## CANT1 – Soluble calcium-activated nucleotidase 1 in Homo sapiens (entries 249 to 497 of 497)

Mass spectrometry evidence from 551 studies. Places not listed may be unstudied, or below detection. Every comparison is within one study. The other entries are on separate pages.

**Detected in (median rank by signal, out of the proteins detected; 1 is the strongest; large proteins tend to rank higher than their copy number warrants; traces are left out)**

OVSAHO cells: #3400 of 5000 (1 study)
HFFF-TERT fibroblasts: #4000 of 6900 (2 studies, 3700 to 4200)
HEK293 cells: #4100 of 7200 (18 studies, middle half 3600 to 4700)
hTERT RPE-1 cells: #4300 of 7800 (2 studies, 3000 to 5500)
TEX cells: #4000 of 6800 (1 study)
MM.1S cells: #4200 of 7600 (2 studies, 3700 to 4700)
HAP1 cells: #4200 of 7400 (4 studies, 3200 to 4600)
Panc-1 cells: #3900 of 6600 (5 studies, 3100 to 4200)
tumor pericytes: #3600 of 5600 (1 study)
giant cell tumor of bone cells: #4100 of 7000 (1 study)
iPSC-derived cardiomyocytes: #4600 of 8800 (2 studies, 4500 to 4600)
leukemic stem/progenitor cells: #4300 of 7800 (1 study)
induced neurons: #4400 of 8100 (2 studies, 2400 to 6400)
U251 cells: #4000 of 6600 (2 studies, 3500 to 4500)
ovarian tumor: #4300 of 7700 (2 studies, 3100 to 5400)
Huh7 cells (Homo sapiens with Severe acute respiratory syndrome coronavirus 2): #4300 of 7600 (1 study)
Jurkat cells: #4200 of 7500 (5 studies, 3400 to 4900)
SK-MEL-28 cells: #5100 of 11000 (1 study)
lentoid bodies: #4600 of 8700 (1 study)
DAOY cells: #3800 of 5900 (2 studies, 3400 to 4300)
choroid plexus organoids: #4000 of 6300 (1 study)
cerebral organoids: #4300 of 7300 (2 studies, 3800 to 4800)
MRC-5 cells (Homo sapiens with Simian adenovirus Y25 with Severe acute respiratory syndrome coronavirus 2): #3800 of 5900 (1 study)
MDA-MB-231 cells: #4200 of 7000 (9 studies, middle half 3700 to 4400)
peripheral blood mononuclear cells: #4000 of 6300 (1 study)
THP-1 cells: #3900 of 6000 (5 studies, 2300 to 4800)
trophectoderm-like cells: #4700 of 8600 (1 study)
NCI-H1975 cells: #4500 of 7900 (1 study)
jejunal enterocytes: #4000 of 6200 (1 study)
monocyte-derived macrophages: #4000 of 6300 (2 studies, 3800 to 4200)
WM239A cells: #4300 of 7200 (1 study)
osteosarcoma cells: #4300 of 7100 (1 study)
SW620 cells: #4200 of 6800 (3 studies, 3900 to 4200)
HFFF-TERT fibroblasts (Homo sapiens with human cytomegalovirus): #3800 of 5800 (1 study)
renal proximal tubular epithelial cells: #4400 of 7500 (1 study)
renal proximal tubular epithelial cells (Homo sapiens with BK polyomavirus): #4400 of 7500 (1 study)
hepatic stellate cells: #4100 of 6400 (1 study)
SK-MEL-147 cells: #4600 of 8000 (1 study)
HaCaT cells: #4700 of 8400 (3 studies, 3500 to 5000)
aortic endothelial cells: #4800 of 8600 (1 study)
293T cells: #4500 of 7600 (1 study)
lung endothelial cells: #4800 of 8500 (1 study)
kidney endothelial cells: #4800 of 8500 (1 study)
LPS141 cells: #4200 of 6600 (1 study)
293T cells (Homo sapiens with Severe acute respiratory syndrome coronavirus 2): #4500 of 7600 (1 study)
U937 cells: #4400 of 7300 (1 study)
cardiac endothelial cells: #4800 of 8400 (1 study)
A549 cells (Homo sapiens with Human adenovirus C serotype 5): #3900 of 5600 (1 study)
blood outgrowth endothelial cells: #4800 of 8300 (1 study)
OCI-AML3 cells: #4100 of 6000 (1 study)
PSN1 cells: #5000 of 8900 (1 study)
induced pluripotent stem cells: #4700 of 7800 (8 studies, middle half 4200 to 5100)
SK-MEL-2 cells: #4800 of 8000 (1 study)
Mono-Mac-6 cells: #4100 of 6000 (1 study)
brain endothelial cells: #4900 of 8500 (1 study)
RKO cells: #4500 of 7300 (3 studies, 3200 to 4800)
MRC-5 cells: #4100 of 5900 (1 study)
Ramos cells: #4400 of 6800 (1 study)
MFM223 and MDA-MB-231 cells: #4400 of 6900 (1 study)
A2780 cells: #4600 of 7600 (2 studies, 4600 to 4700)
pancreatic islets: #4400 of 6900 (1 study)
BJ-5ta cells: #4300 of 6400 (1 study)
dermal microvascular endothelial cells: #4400 of 6500 (1 study)
SaOS-2 cells: #4500 of 7000 (1 study)
melanoma: #4700 of 7300 (1 study)
liver endothelial cells: #5000 of 8400 (1 study)
jejunal mucosa: #4400 of 6400 (1 study)
NALM-6 cells: #5000 of 8100 (1 study)
HEK293T cells: #4800 of 7400 (13 studies, middle half 3700 to 5300)
BE(2)-C cells: #4800 of 7400 (1 study)
lymphoma cell lines: #5500 of 9100 (1 study)
Ishikawa cells: #4800 of 6800 (1 study)
HMy2.C1R cells: #5100 of 7700 (1 study)
OV81.2 cells: #5000 of 7200 (1 study)
iPSC-derived neuronal cells: #5200 of 7600 (1 study)
iPSC-derived neural cells: #5500 of 8300 (1 study)
JJN-3 cells: #5600 of 8400 (1 study)
glioma stem cells: #5700 of 8500 (2 studies, 4700 to 6700)
RC-K8 cells: #5500 of 7800 (1 study)
HEK293 Flp-In cells: #5800 of 8400 (1 study)
NCI-H929 cells: #5800 of 8500 (1 study)
head and neck squamous cell carcinoma tumor: #6300 of 9200 (1 study)

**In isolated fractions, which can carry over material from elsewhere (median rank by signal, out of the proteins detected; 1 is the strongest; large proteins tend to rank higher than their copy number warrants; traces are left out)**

colorectal cancer organoids, culture medium: #28 of 3700 (1 study)
LS1034 cells, culture medium: #140 of 5700 (1 study)
HEK293T cells, culture medium: #93 of 1600 (1 study)
SW480 cells, culture medium: #240 of 5100 (1 study)
A549 cells, culture medium: #230 of 2900 (2 studies, 210 to 250)
HCT116 cells, culture medium: #240 of 2400 (2 studies, 110 to 370)
AsPC-1 cells, culture medium: #190 of 1300 (1 study)
fibroblasts, culture medium: #200 of 1300 (1 study)
A549 cells, early endosomes (Homo sapiens with Influenza A virus): #490 of 7400 (1 study)
HCC4018 cells, culture medium: #230 of 1500 (1 study)
SK-BR-3 cells, membranes: #300 of 2500 (1 study)
KM12L4a cells, culture medium: #320 of 2700 (1 study)
RKO cells, culture medium: #290 of 2200 (1 study)
HEK293 cells, culture medium: #280 of 1900 (2 studies, 120 to 430)
endometrial stromal cells, culture medium: #160 of 620 (1 study)
MDA-MB-231 cells, culture medium: #350 of 2700 (3 studies, 260 to 470)
LNCaP cells, extracellular vesicles: #420 of 3800 (1 study)
K562 cells, lysosomes: #420 of 3700 (1 study)
iPSC-derived astrocytes, culture medium: #380 of 3100 (1 study)
metastatic melanoma tissue, extracellular vesicles: #530 of 6000 (1 study)
COLO 205 cells, culture medium: #330 of 2200 (1 study)
HS-5 cells, culture medium: #320 of 1900 (1 study)
MDA-MB-468 cells, culture medium: #360 of 2400 (1 study)
HBEC34-KT cells, culture medium: #280 of 1400 (1 study)
lung cancer cell lines, culture medium: #520 of 4100 (1 study)
NCI-H2081 cells, culture medium: #310 of 1400 (1 study)
A431 cells, culture medium: #280 of 1100 (1 study)
iPSC-derived cardiomyocytes, culture medium: #330 of 1500 (1 study)
HaCaT cells, culture medium: #280 of 1100 (1 study)
HT-29 cells, culture medium: #400 of 2200 (1 study)
nasal epithelial cells, mucus: #550 of 4000 (1 study)
MIA PaCa-2 cells, culture medium: #460 of 2500 (3 studies, 55 to 590)
fibroblasts, organelles: #740 of 6700 (1 study)
BxPC-3 cells, culture medium: #460 of 2600 (1 study)
MHCC97L cells, culture medium: #310 of 1100 (1 study)
rhabdomyosarcoma cells, membranes: #540 of 3300 (1 study)
H522 cells, culture medium: #330 of 1300 (1 study)
PANC-1 cells, culture medium: #450 of 2000 (2 studies, 73 to 820)
cerebrospinal fluid, bead-enriched fraction: #390 of 1500 (1 study)
fibroblasts, organelles (Homo sapiens with Murine respirovirus): #840 of 6700 (1 study)
pancreatic cancer cell lines, culture medium: #580 of 2900 (2 studies, 430 to 720)
colorectal cancer cell lines, culture medium: #690 of 4100 (1 study)
bone marrow mesenchymal stromal cells, culture medium: #480 of 1900 (1 study)
keratinocytes, culture medium: #450 of 1600 (1 study)
pancreatic ductal adenocarcinoma cells, secretome: #620 of 3100 (1 study)
bronchial epithelial cells, mucus: #730 of 4000 (1 study)
IMR-5 cells, plasma membrane: #790 of 4500 (1 study)
HEK293T cells, REEP5-positive ER membrane vesicles: #740 of 3700 (1 study)
SHEP21N cells, membranes: #710 of 3200 (1 study)
A549 cells, late endosomes (Homo sapiens with Influenza A virus): #1100 of 7200 (1 study)
cancer-associated fibroblasts, culture medium: #880 of 4100 (1 study)
dental pulp stem cells, culture medium: #670 of 2300 (1 study)
HNSCC cell lines, culture medium: #770 of 3000 (1 study)
Expi293F cells, extracellular vesicles: #770 of 2900 (1 study)
SK-N-AS cells, plasma membrane: #1000 of 4400 (1 study)
HUVEC, culture medium: #860 of 3100 (1 study)
neuroblastoma xenograft, plasma membrane: #1200 of 4400 (1 study)
NB-EBC1 cells, plasma membrane: #1400 of 5000 (1 study)
SK-N-BE(2)-C cells, plasma membrane: #1400 of 4900 (1 study)
fibroblasts, nucleus: #1700 of 6600 (1 study)
fibroblasts, nucleus (Homo sapiens with Murine respirovirus): #1800 of 6600 (1 study)
HEK293T cells, microsomes: #1800 of 6400 (1 study)
glioblastoma cells, mitochondria-associated membranes: #2200 of 7500 (1 study)

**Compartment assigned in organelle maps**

Golgi apparatus: U2OS cells, MRC-5 cells, fibroblasts, iNeurons, CFBE41o- cells
golgi apparatus: Flp-In 293 cells, liver, HEK293 cells, CFBE41o- cells

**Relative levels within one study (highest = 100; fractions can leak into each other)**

autonomic ganglia cancer cell lines 100, prostate cancer cell lines 99, breast cancer cell lines 82, stomach cancer cell lines 78, down to haematopoietic and lymphoid cancer cell lines 32
SK-BR-3 cells 100, LCC2 cells 65, MCF7 cells 43, HCC1954 cells 38, down to HCC1569 cells 23
T47D cells 100, HCC1419 cells 73, MDA-MB-157 cells 50, MCF7 cells 47, down to CAL-51 cells 26
HT-29 cells 100, induced pluripotent stem cells 46, RKO cells 36
foreskin fibroblasts 100, embryoid bodies 53, embryonic stem cells 48
foreskin fibroblasts 100, embryoid bodies 69, embryonic stem cells 43
MOLT-13 cells 100, MOLT-4 cells 63, RPMI-8402 cells 59, CCRF-CEM cells 55, down to COG-LL-394h cells 28
SU.86.86 cells 100, TT cells 96, COR-L24 cells 55, KYSE-270 cells 45
SK-BR-3 cells membranes 100, PNT2 cells membranes 24, Caco-2 cells membranes 19
NUGC cells 100, MKN cells 45
SK-N-AS cells 100, HEK293T cells 41, Jurkat cells 29, CAL-33 cells 28
U2OS cells 100, RPE1 cells 72, HCT116 cells 65, HEK293T cells 43
PLC/PRF/5 cells 100, SNU-387 cells 72, HLE cells 69, SNU-182 cells 52, down to HuH-1 cells 29
MCF7 cells 100, A431 cells 77, LPS141 cells 59, NCI-H2030 cells 55, down to Jurkat cells 26
AsPC-1 cells 100, SW1990 cells 91, HPAC cells 87, PANC-1 cells 38, down to MIA PaCa-2 cells 23
LNCaP cells 100, U2OS cells 68, K562 cells 59, MCF7 cells 46, down to HEK293 cells 9
PLC/PRF/5 cells 100, SNU-387 cells 72, HLE cells 69, SNU-182 cells 52, down to PH5CM-LTb1 cells 26
fractions of HEK293T cells: REEP5-positive ER membrane vesicles 100, microsomes 42, whole 17
fractions of MDA-MB-231 cells: motile vesicles 100, large extracellular vesicles 72, blebbisomes 41, small extracellular vesicles 30

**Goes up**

actinomycin D + nutlin-3a vs untreated [human A549 lung carcinoma cells (lysate)]: 5.2-fold (n=3)
DZNep vs vehicle, SARS-CoV infected [human A549-ACE2 cells]: quantified only in SARS-CoV DZNep (n=4)
osteogenic induction for 14 days vs growth medium (day 0), control shRNA cells [human ASC/TERT1 adipose-derived mesenchymal stem cells carrying a control shRNA vector]: 2.4-fold (n=3)
perihilar cholangiocarcinoma vs intrahepatic cholangiocarcinoma on normal liver [fresh-frozen tumour tissue from patients with liver or bile duct cancers]: 3.5-fold (n=5)
triple-negative breast tumor vs matched adjacent non-tumor tissue [surgically resected breast tissue from patients with triple-negative breast cancer]: 1.8-fold (n=9)
TXNIP knockout vs non-targeting control [serum-free conditioned medium (secretome) of human DLD1 colorectal cancer cells]: 1.3-fold (n=3)
embryoid bodies vs iPSCs [embryoid bodies differentiated from human hi12 iPSCs vs human hi12 induced pluripotent stem cells]: 1.4-fold (n=3)
embryoid body differentiation vs undifferentiated stem cells [embryoid bodies differentiated from human HS980 embryonic stem cells vs human HS980 embryonic stem cells]: 1.6-fold (n=3)
HSV-1 infection 36 h vs 0 h [human gingival fibroblasts cultured in vitro]: 1.6-fold (n=3)
HSV-1 infection 48 h vs 0 h [human gingival fibroblasts cultured in vitro]: 1.6-fold (n=3)
HSV-1 infection 72 h vs 0 h [human gingival fibroblasts cultured in vitro]: 1.8-fold (n=3)
chronic heat stress 39 °C for 1 day vs 37 °C, wild type [human HEK293T cells]: 1.5-fold (n=3)
chronic heat stress 39 °C for 4 days vs 37 °C, wild type [human HEK293T cells]: 1.7-fold (n=3)
chronic heat stress 39 °C for 4 days vs 37 °C, Hsp90α knockout [human HEK293T cells]: 1.9-fold (n=3)
HCMV infection (72 h) vs mock, in wild-type cells [human HFF-1 foreskin fibroblasts]: 1.7-fold (n=4)
vaccinia virus infection (18 h) vs mock [human HFFF-TERT fibroblasts, cell-surface glycoprotein enrichment]: 1.9-fold (n=2)
PSTK knockout vs wild type [human HT-1080 cells]: 1.6-fold (n=5)
50 µM mitragynine (24 h) vs DMSO vehicle [human HT-29 colorectal adenocarcinoma cells]: 1.6-fold (n=5)
ATG12 knockout vs wild type [day-12 induced neurons derived from human H9 embryonic stem cells]: 1.5-fold (n=3)
iPSC-derived endothelial cells (day 21) vs undifferentiated iPSCs [human iPSC-derived endothelial cells vs human induced pluripotent stem cells]: 2.6-fold (n=3)
day 17 of differentiation vs day 0 [human induced pluripotent stem cells differentiated into keratinocytes in culture]: 2-fold (n=5)
day 7 of differentiation vs day 0 iPSCs [human Ff-I01 iPSCs differentiated into hepatocyte-like cells in 2D culture]: 1.7-fold (n=3)
day 9 of differentiation vs day 0 iPSCs [human Ff-I01 iPSCs differentiated into hepatocyte-like cells in 2D culture]: 1.7-fold (n=3)
day 11 of differentiation vs day 0 iPSCs [human Ff-I01 iPSCs differentiated into hepatocyte-like cells in 2D culture]: 1.7-fold (n=3)
day 13 of differentiation vs day 0 iPSCs [human Ff-I01 iPSCs differentiated into hepatocyte-like cells in 2D culture]: 2.5-fold (n=3); this study has 2 more such comparisons
ATP6V1E1 knockdown vs non-targeting control [lysosomes isolated by Lyso-IP from human K562 CRISPRi cells (total lysosomal extract)]: 1.9-fold (n=3)
PUM2 siRNA vs non-targeting siRNA [human KGN granulosa tumor cells]: 1.7-fold (n=3)
LNCaP prostate cancer cells vs benign RWPE-1 cells, both in MEM [human LNCaP prostate cancer cells vs human RWPE-1 benign prostate epithelial cells]: 3.2-fold (n=3)
10 nM R1881 vs ethanol vehicle [human LNCaP cells grown in charcoal-stripped serum medium]: 3.3-fold (n=3)
compound T (48 h) vs DMSO [human LNCaP cells]: 1.5-fold (n=3)
lung tumor vs normal tumor-adjacent tissue [lung tissue of non-small cell lung cancer patients]: 1.7-fold (n=25)
TGF-β1 (10 days) vs untreated [human MCF10A cells]: 1.3-fold (n=2)
co-culture with neural progenitor cells vs spheroids alone [human MCF-7 breast cancer cells FACS-sorted from 3D spheroids]: 1.3-fold (n=4)
cisplatin-resistant vs cisplatin-sensitive [human MDA-MB-231 triple-negative breast cancer cells]: 2.6-fold (n=3)
DOT1L inhibitor plus EZH2 inhibitor vs DMSO [human OCI-Ly18 diffuse large B cell lymphoma cells]: 1.5-fold (n=4)
JWJ-01-306 (5 days) vs DMSO [human pancreatic ductal adenocarcinoma cells]: 1.8-fold (n=3)
sotorasib plus JWJ-01-306 vs sotorasib alone (5 days) [human pancreatic ductal adenocarcinoma cells]: 1.5-fold (n=3)
crenolanib vs PDGFB [conditioned medium of human pancreatic stellate cells]: 2-fold (n=3)
PC3 prostate cancer cells vs benign RWPE-1 cells, both in MEM [human PC3 prostate cancer cells vs human RWPE-1 benign prostate epithelial cells]: 4.1-fold (n=3)
enlarged cells vs contact-inhibited cells, both in palbociclib for 6 days [human RPE1 cells arrested in G1 with palbociclib]: 1.3-fold (n=3)
CTCF degradation by IAA (48 h) vs untreated [human SEM B-cell acute lymphoblastic leukemia cells carrying an auxin-inducible degron on CTCF]: 1.5-fold (n=3)
10 µM TBBPA vs DMSO (8 days) [in vitro differentiated human SGBS adipocytes]: 1.8-fold (n=4)
10 µM TCBPA vs DMSO (8 days) [in vitro differentiated human SGBS adipocytes]: 1.9-fold (n=4)
retinoic acid in 10% FBS for 6 days vs undifferentiated [human SH-SY5Y neuroblastoma cells]: 1.9-fold (n=3)
primary ciliary dyskinesia vs cystic fibrosis before therapy [sputum of adults and adolescents]: 1.8-fold (n=29)
1 nM R1881 for 28 h vs DMSO [human VCaP prostate cancer cells after 2 days in hormone-deprived medium]: 1.9-fold (n=3)

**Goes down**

PTGES3 CRISPRi knockdown vs control sgRNA [human 22Rv1 prostate cancer cells expressing CRISPRi]: 1.6-fold (n=3)
DZNep vs vehicle, SARS-CoV-2 infected [primary normal human bronchial epithelial cells (NHBE) grown in culture]: 1.5-fold (n=6)
subarachnoid hemorrhage vs control [cerebrospinal fluid from human patients]: 1.9-fold (n=4)
3D bioreactor vs 2D plate culture, exomeres [conditioned medium of human DiFi colorectal cancer cells]: quantified only in Exomere 2D (n=3)
3D bioreactor vs 2D plate culture, supermeres [conditioned medium of human DiFi colorectal cancer cells]: 6.6-fold (n=3)
orthochromatic stage vs polychromatophilic stage [FACS-sorted erythroid cells from in vitro differentiation of human CD34+ hematopoietic stem and progenitor cells]: quantified only in Poly (n=4)
Barrett's esophagus vs normal esophagus [esophageal biopsies from humans]: 5-fold (n=5)
V8 protease (24 h) vs vehicle control [culture medium of human HaCaT keratinocytes]: 2.9-fold (n=5)
Inflachromene (5 days) vs untreated [proliferative early-passage human IMR90 lung fibroblasts]: 2.5-fold (n=3)
day 7 of neuronal differentiation vs undifferentiated iPSCs [human KOLF2.1J iPSCs differentiated into neurons in culture]: 1.8-fold (n=5)
day 10 of neuronal differentiation vs undifferentiated iPSCs [human KOLF2.1J iPSCs differentiated into neurons in culture]: 2.3-fold (n=5)
day 14 of neuronal differentiation vs undifferentiated iPSCs [human KOLF2.1J iPSCs differentiated into neurons in culture]: 3.2-fold (n=5)
apical-out suspension culture vs Matrigel culture, both in differentiation medium for 6 days [human jejunal enteroids derived from adult stem cells]: 3.5-fold (n=4)
differentiation day 1 (24 h) vs proliferating myoblasts (day -1) [immortalized human KM155C25 skeletal muscle satellite cells]: 1.7-fold (n=3)
differentiation day 2 (48 h) vs proliferating myoblasts (day -1) [immortalized human KM155C25 skeletal muscle satellite cells]: 1.5-fold (n=3)
squamous cell carcinoma vs adenocarcinoma [early-stage non-small cell lung cancer tumours]: 1.4-fold (n=32)
STARD7 shRNA knockdown vs control shRNA [human MCF7 breast cancer cells]: 1.7-fold (n=3)
palbociclib (7 days) vs DMSO [serum-free culture medium of human MDA-MB-231 breast cancer cells]: 1.9-fold (n=3)
day 3 vs day 0 of neuronal induction, 2D culture [human ReNcell neural stem cells differentiated into neurons]: 1.3-fold (n=2)
day 8 vs day 0 of neuronal induction, 2D culture [human ReNcell neural stem cells differentiated into neurons]: 1.5-fold (n=2)
day 18 vs day 0 of neuronal induction, 2D culture [human ReNcell neural stem cells differentiated into neurons]: 1.6-fold (n=2)
KSFM vs MEM culture medium in RWPE-1 cells [human RWPE-1 benign prostate epithelial cells]: 1.7-fold (n=3)
MVA infection with cytosine arabinoside (12 h) vs mock-infected (12 h) [PMA-differentiated human THP-1 macrophages]: 1.3-fold (n=2)

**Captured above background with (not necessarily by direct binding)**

TurboID-TMEM120A vs TurboID-NES [streptavidin pull-downs from ER membrane fractions of human HEK293T cells treated with oleic acid]: 5.5-fold (n=3)
mEGFP-SEC22B pull-down vs mEGFP alone pull-down [GFP-Trap pull-downs from lentivirally transduced human HUVECs]: quantified only in SEC22B-GFP (n=3)

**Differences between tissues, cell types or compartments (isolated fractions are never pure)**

late vs early endosomes, infected without amphotericin B [Homo sapiens A549 cells]: 2.3-fold lower (n=3)
membrane/organelle fraction vs cytosol, resting cells [Homo sapiens CD4+ T cells]: 3.9-fold higher (n=3)
extracellular vesicles vs input CSF [Homo sapiens cerebrospinal fluid]: 2.3-fold lower (n=2, technical repeats)
supermeres vs extracellular vesicle pellet, 2D culture [conditioned medium of human DiFi colorectal cancer cells]: 8.7-fold higher (n=3)
foreskin fibroblasts vs H9 embryonic stem cells [Homo sapiens]: 2-fold higher (n=3)
foreskin fibroblasts vs HS980 embryonic stem cells [Homo sapiens]: 2.3-fold higher (n=3)
microsomes vs cell lysate [human HEK293T cells expressing cleavable epitope-tagged REEP5]: 2.4-fold higher (n=3)
HT-29 cells vs iPSCs [Homo sapiens]: 2.2-fold higher (n=3)
HUVECs vs iPSCs [Homo sapiens]: 2.6-fold higher (n=3)
liver sinusoidal endothelial cells vs hepatocytes [Homo sapiens]: 2.7-fold higher (n=3)
MoVes vs small EVs [extracellular vesicles from human MDA-MB-231 breast cancer cells]: 3.5-fold higher (n=3)

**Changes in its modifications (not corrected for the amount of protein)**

S21 phosphorylation (Q8WVQ1): kinase-dead DYRK1A(K188R)-SFB vs wild-type DYRK1A-SFB overexpression [human RPE-1 retinal pigment epithelial cells]: 1.5-fold higher (n=4)